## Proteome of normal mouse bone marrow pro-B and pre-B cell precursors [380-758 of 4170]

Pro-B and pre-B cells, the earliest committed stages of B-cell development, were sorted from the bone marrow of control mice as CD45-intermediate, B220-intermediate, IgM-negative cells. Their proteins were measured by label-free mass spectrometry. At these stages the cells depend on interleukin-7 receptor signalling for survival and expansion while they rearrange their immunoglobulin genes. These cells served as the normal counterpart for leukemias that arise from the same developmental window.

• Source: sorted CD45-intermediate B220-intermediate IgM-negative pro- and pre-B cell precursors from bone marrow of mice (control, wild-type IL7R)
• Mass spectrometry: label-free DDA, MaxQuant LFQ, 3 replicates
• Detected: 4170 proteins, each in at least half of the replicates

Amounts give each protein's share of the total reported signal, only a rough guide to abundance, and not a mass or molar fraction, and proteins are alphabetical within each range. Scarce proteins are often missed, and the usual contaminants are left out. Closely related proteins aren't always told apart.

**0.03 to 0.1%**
• Aars1 Alanine--tRNA ligase, cytoplasmic
• Abce1 ATP-binding cassette sub-family E member 1
• Abcf1 ATP-binding cassette sub-family F member 1
• Acadl Long-chain specific acyl-CoA dehydrogenase, mitochondrial
• Acat1 Acetyl-CoA acetyltransferase, mitochondrial
• Actl6a Actin-like protein 6A
• Actr2 Actin-related protein 2
• Adh5 Alcohol dehydrogenase class-3
• Adss2 Adenylosuccinate synthetase isozyme 2
• Aldh9a1 4-trimethylaminobutyraldehyde dehydrogenase
• Anxa1 Annexin A1
• Ap2b1 AP-2 complex subunit beta
• Apex1 DNA repair nuclease/redox regulator APEX1
• Arhgef1 Rho guanine nucleotide exchange factor 1
• Arid1a AT-rich interactive domain-containing protein 1A
• Arpc1b Actin-related protein 2/3 complex subunit 1B
• Atp1a1 Sodium/potassium-transporting ATPase subunit alpha-1
• Atp2a3 Sarcoplasmic/endoplasmic reticulum calcium ATPase 3
• Banf1 Barrier-to-autointegration factor
• Baz1b Tyrosine-protein kinase BAZ1B
• Bub3 Mitotic checkpoint protein BUB3
• Cacybp Calcyclin-binding protein
• Capza1 F-actin-capping protein subunit alpha-1
• Ccar2 Cell cycle and apoptosis regulator protein 2
• Cdc42 Cell division control protein 42 homolog
• Cdc5l Cell division cycle 5-like protein
• Celf2 CUGBP Elav-like family member 2
• Cmpk1 UMP-CMP kinase
• Cnot1 CCR4-NOT transcription complex subunit 1
• Copb1 Coatomer subunit beta
• Cox5a Cytochrome c oxidase subunit 5A, mitochondrial
• Cox6c Cytochrome c oxidase subunit 6C
• Crip1 Cysteine-rich protein 1
• Csk Tyrosine-protein kinase CSK
• Ctcf Transcriptional repressor CTCF
• Cycs Cytochrome c, somatic
• Cyfip2 Cytoplasmic FMR1-interacting protein 2
• Dazap1 DAZ-associated protein 1
• Dbi Acyl-CoA-binding protein
• Ddost Dolichyl-diphosphooligosaccharide--protein glycosyltransferase 48 kDa subunit
• Ddx19a ATP-dependent RNA helicase DDX19A
• Ddx39a ATP-dependent RNA helicase DDX39A
• Ddx46 Probable ATP-dependent RNA helicase DDX46
• Ddx6 Probable ATP-dependent RNA helicase DDX6
• Dld Dihydrolipoyl dehydrogenase, mitochondrial
• Dock8 Dedicator of cytokinesis protein 8
• Dpp3 Dipeptidyl peptidase 3
• Ecpas Proteasome adapter and scaffold protein ECM29
• Eef1b Elongation factor 1-beta
• Eif3d Eukaryotic translation initiation factor 3 subunit D
• Eif3i Eukaryotic translation initiation factor 3 subunit I
• Eif3l Eukaryotic translation initiation factor 3 subunit L
• Eif4g1 Eukaryotic translation initiation factor 4 gamma 1
• Elob Elongin-B
• Epb41l2 Band 4.1-like protein 2
• Erh Enhancer of rudimentary homolog
• Etf1 Eukaryotic peptide chain release factor subunit 1
• Etfa Electron transfer flavoprotein subunit alpha, mitochondrial
• Etfb Electron transfer flavoprotein subunit beta
• Ewsr1 RNA-binding protein EWS
• Fam107b Protein FAM107B
• Fcrla Fc receptor-like A
• Fen1 Flap endonuclease 1
• Fkbp3 Peptidyl-prolyl cis-trans isomerase FKBP3
• Fmnl1 Formin-like protein 1
• Fth1 Ferritin heavy chain
• Ftl1 Ferritin light chain 1
• G3bp1 Ras GTPase-activating protein-binding protein 1
• Gcn1 Stalled ribosome sensor GCN1
• Glud1 Glutamate dehydrogenase 1, mitochondrial
• Gmfg Glia maturation factor gamma
• Gmps GMP synthase [glutamine-hydrolyzing]
• Gnb1 Guanine nucleotide-binding protein G(I)/G(S)/G(T) subunit beta-1
• Grk2 Beta-adrenergic receptor kinase 1
• Gspt1 Eukaryotic peptide chain release factor GTP-binding subunit ERF3A
• H2-K1 H-2 class I histocompatibility antigen, K-B alpha chain
• Hadhb Trifunctional enzyme subunit beta, mitochondrial
• Hcls1 Hematopoietic lineage cell-specific protein
• Hint1 Adenosine 5'-monophosphoramidase HINT1
• Hprt1 Hypoxanthine-guanine phosphoribosyltransferase
• Hsph1 Heat shock protein 105 kDa
• Hyou1 Hypoxia up-regulated protein 1
• Iars1 Isoleucine--tRNA ligase, cytoplasmic
• Idh3a Isocitrate dehydrogenase [NAD] subunit alpha, mitochondrial
• Ikzf1 DNA-binding protein Ikaros
• Ilf2 Interleukin enhancer-binding factor 2
• Immt MICOS complex subunit Mic60
• Kars1 Lysine--tRNA ligase
• Khdrbs1 KH domain-containing, RNA-binding, signal transduction-associated protein 1
• Lgals1 Galectin-1
• Lmnb2 Lamin-B2
• Lrrc59 Leucine-rich repeat-containing protein 59
• Lsp1 Lymphocyte-specific protein 1
• Luc7l2 Putative RNA-binding protein Luc7-like 2
• Lyn Tyrosine-protein kinase Lyn
• Magoh/Magohb Protein mago nashi homolog
• Mapk1 Mitogen-activated protein kinase 1
• Mapre1 Microtubule-associated protein RP/EB family member 1
• Marcks Myristoylated alanine-rich C-kinase substrate
• Mat2a S-adenosylmethionine synthase isoform type-2
• Msh2 DNA mismatch repair protein Msh2
• Msh6 DNA mismatch repair protein Msh6
• Mta2 Metastasis-associated protein MTA2
• Myl12b/Myl9 Myosin regulatory light chain 12B
• Naa15 N-alpha-acetyltransferase 15, NatA auxiliary subunit
• Naca Nascent polypeptide-associated complex subunit alpha
• Nap1l4 Nucleosome assembly protein 1-like 4
• Nckap1l Nck-associated protein 1-like
• Ndufs1 NADH-ubiquinone oxidoreductase 75 kDa subunit, mitochondrial
• Ndufs3 NADH dehydrogenase [ubiquinone] iron-sulfur protein 3, mitochondrial
• Nherf1 Na(+)/H(+) exchange regulatory cofactor NHE-RF1
• Nme2 Nucleoside diphosphate kinase B
• Nmral1 NmrA-like family domain-containing protein 1
• Nop58 Nucleolar protein 58
• Nsfl1c NSFL1 cofactor p47
• Nudc Nuclear migration protein nudC
• Nudt21 Cleavage and polyadenylation specificity factor subunit 5
• Nup93 Nuclear pore complex protein Nup93
• Nxf1 Nuclear RNA export factor 1
• Oat Ornithine aminotransferase, mitochondrial
• Pafah1b1 Platelet-activating factor acetylhydrolase IB subunit beta
• Pak2 Serine/threonine-protein kinase PAK 2
• Pdcd6ip Programmed cell death 6-interacting protein
• Pdia4 Protein disulfide-isomerase A4
• Pdia6 Protein disulfide-isomerase A6
• Pds5b Sister chromatid cohesion protein PDS5 homolog B
• Pfas Phosphoribosylformylglycinamidine synthase
• Pgd 6-phosphogluconate dehydrogenase, decarboxylating
• Plekha2 Pleckstrin homology domain-containing family A member 2
• Pold1 DNA polymerase delta catalytic subunit
• Polr2a DNA-directed RNA polymerase II subunit RPB1
• Polr2b DNA-directed RNA polymerase II subunit RPB2
• Ppib Peptidyl-prolyl cis-trans isomerase B
• Ppid Peptidyl-prolyl cis-trans isomerase D
• Ppp2ca Serine/threonine-protein phosphatase 2A catalytic subunit alpha isoform
• Prdx4 Peroxiredoxin-4
• Prdx6 Peroxiredoxin-6
• Prkar1a cAMP-dependent protein kinase type I-alpha regulatory subunit
• Prps2 Ribose-phosphate pyrophosphokinase 2
• Psip1 PC4 and SFRS1-interacting protein
• Psma3 Proteasome subunit alpha type-3
• Psmb1 Proteasome subunit beta type-1
• Psmc1 26S proteasome regulatory subunit 4
• Psmc2 26S proteasome regulatory subunit 7
• Psmc3 26S proteasome regulatory subunit 6A
• Psmc4 26S proteasome regulatory subunit 6B
• Psmc5 26S proteasome regulatory subunit 8
• Psmc6 26S proteasome regulatory subunit 10B
• Psmd1 26S proteasome non-ATPase regulatory subunit 1
• Psmd13 26S proteasome non-ATPase regulatory subunit 13
• Psmd6 26S proteasome non-ATPase regulatory subunit 6
• Ptbp3 Polypyrimidine tract-binding protein 3
• Ptprc Receptor-type tyrosine-protein phosphatase C
• Rab11b/Rab11a Ras-related protein Rab-11B
• Raly RNA-binding protein Raly
• Rangap1 Ran GTPase-activating protein 1
• Rap1a Ras-related protein Rap-1A
• Rars1 Arginine--tRNA ligase, cytoplasmic
• Rbm25 RNA-binding protein 25
• Rbm3 RNA-binding protein 3
• Rbm39 RNA-binding protein 39
• Rhog Rho-related GTP-binding protein RhoG
• Rnh1 Ribonuclease inhibitor
• Rpa2 Replication protein A 32 kDa subunit
• Rpl10/Rpl10l Large ribosomal subunit protein uL16
• Rpl15 Large ribosomal subunit protein eL15
• Rpl17 Large ribosomal subunit protein uL22
• Rpl18a Large ribosomal subunit protein eL20
• Rpl19 Large ribosomal subunit protein eL19
• Rpl21 Large ribosomal subunit protein eL21
• Rpl23 Large ribosomal subunit protein uL14
• Rpl24 Large ribosomal subunit protein eL24
• Rpl26 Large ribosomal subunit protein uL24
• Rpl30 Large ribosomal subunit protein eL30
• Rpl35a Large ribosomal subunit protein eL33
• Rpl38 Large ribosomal subunit protein eL38
• Rpl9 Large ribosomal subunit protein uL6
• Rplp1 Large ribosomal subunit protein P1
• Rpn2 Dolichyl-diphosphooligosaccharide--protein glycosyltransferase subunit 2
• Rps15a Small ribosomal subunit protein uS8
• Rps21 Small ribosomal subunit protein eS21
• Rps23 Small ribosomal subunit protein uS12
• Rps24 Small ribosomal subunit protein eS24
• Rps25 Small ribosomal subunit protein eS25
• Rps26 Small ribosomal subunit protein eS26
• Rps5 Small ribosomal subunit protein uS7
• Rtcb RNA-splicing ligase RtcB homolog
• Septin1 Septin-1
• Septin6 Septin-6
• Septin7 Septin-7
• Serpinb1a Leukocyte elastase inhibitor A
• Sf1 Splicing factor 1
• Sf3a3 Splicing factor 3A subunit 3
• Sh3bgrl3 SH3 domain-binding glutamic acid-rich-like protein 3
• Shmt1 Serine hydroxymethyltransferase, cytosolic
• Snrnp70 U1 small nuclear ribonucleoprotein 70 kDa
• Snrpb/Snrpn Small nuclear ribonucleoprotein-associated protein B
• Snrpd1 Small nuclear ribonucleoprotein Sm D1
• Snx5 Sorting nexin-5
• Srrm2 Serine/arginine repetitive matrix protein 2
• Srsf2 Serine/arginine-rich splicing factor 2
• Srsf3 Serine/arginine-rich splicing factor 3
• Srsf6 Serine/arginine-rich splicing factor 6
• Srsf7 Serine/arginine-rich splicing factor 7
• Stk4 Serine/threonine-protein kinase 4
• Strap Serine-threonine kinase receptor-associated protein
• Sun2 SUN domain-containing protein 2
• Supt5h Transcription elongation factor SPT5
• Tcea1 Transcription elongation factor A protein 1
• Tcof1 Treacle protein
• Thrap3 Thyroid hormone receptor-associated protein 3
• Tpp2 Tripeptidyl-peptidase 2
• Tra2b Transformer-2 protein homolog beta
• Trap1 Heat shock protein 75 kDa, mitochondrial
• Txn Thioredoxin
• U2af2 Splicing factor U2AF 65 kDa subunit
• Ube2i SUMO-conjugating enzyme UBC9
• Ube2l3 Ubiquitin-conjugating enzyme E2 L3
• Ubtf Nucleolar transcription factor 1
• Uggt1 UDP-glucose:glycoprotein glucosyltransferase 1
• Uhrf1 E3 ubiquitin-protein ligase UHRF1
• Umps Uridine 5'-monophosphate synthase
• Upf1 Regulator of nonsense transcripts 1
• Uqcrc2 Cytochrome b-c1 complex subunit 2, mitochondrial
• Usp5 Ubiquitin carboxyl-terminal hydrolase 5
• Usp7 Ubiquitin carboxyl-terminal hydrolase 7
• Vdac3 Non-selective voltage-gated ion channel VDAC3
• Ywhag 14-3-3 protein gamma
• Ywhaq 14-3-3 protein theta

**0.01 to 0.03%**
• Acss1 Acetyl-coenzyme A synthetase 2-like, mitochondrial
• Ahsa1 Activator of 90 kDa heat shock protein ATPase homolog 1
• Ak2 Adenylate kinase 2, mitochondrial
• Alb Albumin
• Arcn1 Coatomer subunit delta
• Arhgap17 Rho GTPase-activating protein 17
• Arpc3 Actin-related protein 2/3 complex subunit 3
• Arpc4 Actin-related protein 2/3 complex subunit 4
• Atp5f1d ATP synthase F(1) complex subunit delta, mitochondrial
• Atp5pb ATP synthase peripheral stalk subunit b, mitochondrial
• Blmh Bleomycin hydrolase
• Blvrb Flavin reductase (NADPH)
• Bzw1 eIF5-mimic protein 2
• Caprin1 Caprin-1
• Casq1 Calsequestrin-1
• Cdc37 Hsp90 co-chaperone Cdc37
• Cdk1 Cyclin-dependent kinase 1
• Cdv3 Protein CDV3
• Chordc1 Cysteine and histidine-rich domain-containing protein 1
• Clta Clathrin light chain A
• Cndp2 Cytosolic non-specific dipeptidase
• Cnn3 Calponin-3
• Copb2 Coatomer subunit beta'
• Coro1b Coronin-1B
• Cotl1 Coactosin-like protein
• Cpm Carboxypeptidase M
• Cpsf2 Cleavage and polyadenylation specificity factor subunit 2
• Cpsf6 Cleavage and polyadenylation specificity factor subunit 6
• Crkl Crk-like protein
• Csrp1 Cysteine and glycine-rich protein 1
• Cyrib CYFIP-related Rac1 interactor B
• Dbnl Drebrin-like protein
• Dcps m7GpppX diphosphatase
• Dhfr Dihydrofolate reductase
• Dkc1 H/ACA ribonucleoprotein complex subunit DKC1
• Dnaja1 DnaJ homolog subfamily A member 1
• Dnajc7 DnaJ homolog subfamily C member 7
• Dnajc8 DnaJ homolog subfamily C member 8
• Dnm2 Dynamin-2
• Dok3 Docking protein 3
• Dpp4 Dipeptidyl peptidase 4
• Eif2a Eukaryotic translation initiation factor 2A
• Eif2s2 Eukaryotic translation initiation factor 2 subunit 2
• Eif3e Eukaryotic translation initiation factor 3 subunit E
• Eif4g2 Eukaryotic translation initiation factor 4 gamma 2
• Eif4h Eukaryotic translation initiation factor 4H
• Esd S-formylglutathione hydrolase
• Farsb Phenylalanine--tRNA ligase beta subunit
• Glyr1 Cytokine-like nuclear factor N-PAC
• Gnb2 Guanine nucleotide-binding protein G(I)/G(S)/G(T) subunit beta-2
• Grb2 Growth factor receptor-bound protein 2
• Gstp1/Gstp2 Glutathione S-transferase P 1
• Hars1 Histidine--tRNA ligase, cytoplasmic
• Hdac1 Histone deacetylase 1
• Hells Lymphocyte-specific helicase
• Hmga1 High mobility group protein HMG-I/HMG-Y
• Hmgn5 High mobility group nucleosome-binding domain-containing protein 5
• Hmox2 Heme oxygenase 2
• Huwe1 E3 ubiquitin-protein ligase HUWE1
• Ikzf3 Zinc finger protein Aiolos
• Impa1 Inositol monophosphatase 1
• Ipo7 Importin-7
• Irag2 Inositol 1,4,5-triphosphate receptor associated 2
• Irf4 Interferon regulatory factor 4
• Kctd12 BTB/POZ domain-containing protein KCTD12
• Lars1 Leucine--tRNA ligase, cytoplasmic
• Lonp1 Lon protease homolog, mitochondrial
• Mars1 Methionine--tRNA ligase, cytoplasmic
• Mndal Myeloid cell nuclear differentiation antigen-like protein
• Mrps25 Small ribosomal subunit protein mS25
• Mtco2 Cytochrome c oxidase subunit 2
• Mtrex Exosome RNA helicase MTR4
• Myo1g Unconventional myosin-Ig
• Nars1 Asparagine--tRNA ligase, cytoplasmic
• Ncaph Condensin complex subunit 2
• Nipbl Nipped-B-like protein
• Npepps Puromycin-sensitive aminopeptidase
• Nsf Vesicle-fusing ATPase
• Nsun2 RNA cytosine C(5)-methyltransferase NSUN2
• Nup133 Nuclear pore complex protein Nup133
• Nup155 Nuclear pore complex protein Nup155
• Ola1 Obg-like ATPase 1
• Otub1 Ubiquitin thioesterase OTUB1
• Pabpn1 Polyadenylate-binding protein 2
• Pax5 Paired box protein Pax-5
• Pbrm1 Protein polybromo-1
• Pck2 Phosphoenolpyruvate carboxykinase [GTP], mitochondrial
• Pdha1 Pyruvate dehydrogenase E1 component subunit alpha, somatic form, mitochondrial
• Pdhb Pyruvate dehydrogenase E1 component subunit beta, mitochondrial
• Pdlim1 PDZ and LIM domain protein 1
• Pik3ap1 Phosphoinositide 3-kinase adapter protein 1
• Pola1 DNA polymerase alpha catalytic subunit
• Ppa1 Inorganic pyrophosphatase
• Ppm1g Protein phosphatase 1G
• Prkcsh Glucosidase 2 subunit beta
• Psma2 Proteasome subunit alpha type-2
• Psmb2 Proteasome subunit beta type-2
• Psmb3 Proteasome subunit beta type-3
• Psmb8 Proteasome subunit beta type-8
• Psmd12 26S proteasome non-ATPase regulatory subunit 12
• Psmd4 26S proteasome non-ATPase regulatory subunit 4
• Psme2 Proteasome activator complex subunit 2
• Ptges3 Prostaglandin E synthase 3
• Rab10 Ras-related protein Rab-10
• Rab1b Ras-related protein Rab-1B
• Rab5c Ras-related protein Rab-5C
• Rad21 Double-strand-break repair protein rad21 homolog
• Raver1 Ribonucleoprotein PTB-binding 1
• Rbm8a RNA-binding protein 8A
• Rfc2 Replication factor C subunit 2
• Rfc3 Replication factor C subunit 3
• Rpl27a Large ribosomal subunit protein uL15
• Rpl28 Large ribosomal subunit protein eL28
• Rpl34 Large ribosomal subunit protein eL34
• Rps27 Small ribosomal subunit protein eS27
• Rps28 Small ribosomal subunit protein eS28
• Rsl1d1 Ribosomal L1 domain-containing protein 1
• Sars1 Serine--tRNA ligase, cytoplasmic
• Sart1 U4/U6.U5 tri-snRNP-associated protein 1
• Sart3 Spliceosome associated factor 3, U4/U6 recycling protein
• Sdhb Succinate dehydrogenase [ubiquinone] iron-sulfur subunit, mitochondrial
• Septin2 Septin-2
• Serinc3 Serine incorporator 3
• Sh3bgrl Adapter Sh3bgrl
• Slc25a3 Solute carrier family 25 member 3
• Smarcc2 SWI/SNF complex subunit SMARCC2
• Smarcd2 SWI/SNF-related matrix-associated actin-dependent regulator of chromatin subfamily D member 2
• Smu1 WD40 repeat-containing protein SMU1
• Snrnp40 U5 small nuclear ribonucleoprotein 40 kDa protein
• Snrpa U1 small nuclear ribonucleoprotein A
• Snrpa1 U2 small nuclear ribonucleoprotein A'
• Snw1 SNW domain-containing protein 1
• Son Protein SON
• Sri Sorcin
• Srsf5 Serine/arginine-rich splicing factor 5
• Tars1 Threonine--tRNA ligase 1, cytoplasmic
• Tcerg1 Transcription elongation regulator 1
• Tfrc Transferrin receptor protein 1
• Thop1 Thimet oligopeptidase
• Tifa TRAF-interacting protein with FHA domain-containing protein A
• Tnpo1 Transportin-1
• Tomm34 Mitochondrial import receptor subunit TOM34
• Txnl1 Thioredoxin-like protein 1
• Uchl1 Ubiquitin carboxyl-terminal hydrolase isozyme L1
• Usp14 Ubiquitin carboxyl-terminal hydrolase 14
• Vapa Vesicle-associated membrane protein-associated protein A
• Vav1 Proto-oncogene vav
• Xrn2 5'-3' exoribonuclease 2
• Yars1 Tyrosine--tRNA ligase, cytoplasmic
• Ywhab 14-3-3 protein beta/alpha